**LOC106587117 – Prothrombin, Salmo salar**

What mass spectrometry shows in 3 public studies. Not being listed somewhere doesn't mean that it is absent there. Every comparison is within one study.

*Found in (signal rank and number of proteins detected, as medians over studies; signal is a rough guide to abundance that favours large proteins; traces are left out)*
• blood plasma — no. 140 of 370 (1 study)
• blood serum — no. 170 of 440 (1 study)
• pituitary gland — no. 4700 of 9400 (1 study)